**ATG39 (Autophagy-related protein 39), Saccharomyces cerevisiae**

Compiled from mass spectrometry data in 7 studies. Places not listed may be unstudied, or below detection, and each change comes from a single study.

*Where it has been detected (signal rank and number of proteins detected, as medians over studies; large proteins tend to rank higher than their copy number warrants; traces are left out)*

* cultured cells: rank 3100 of 4800 (2 studies, 2400 to 3900)

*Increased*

* oleate vs glucose as carbon source, in whole cells of Saccharomyces cerevisiae strain BY4741: 20x (n=4)
* 37 °C vs 23 °C in wild type, in mitochondria isolated from Saccharomyces cerevisiae YPH499 cells: 2.2x (n=4)

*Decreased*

* 2 h recovery vs YPE growth, wild type, in Saccharomyces cerevisiae cells: 6.2x (n=3)

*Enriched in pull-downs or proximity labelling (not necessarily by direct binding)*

* GFP-Atg11 pull-down vs GFP alone, in anti-GFP pull-downs from phosphate-starved Saccharomyces cerevisiae cells: quantified only in Atg11 with Pho81 (n=4)

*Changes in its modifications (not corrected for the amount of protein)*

* S120 phosphorylation (Q06159): nitrogen starvation vs exponential growth, wild type, in Saccharomyces cerevisiae wild-type cells grown in synthetic dextrose complete medium: 7.1x higher (n=6)
* S2 phosphorylation (Q06159): nitrogen starvation vs exponential growth, wild type, in Saccharomyces cerevisiae wild-type cells grown in synthetic dextrose complete medium: 1.7x higher (n=6)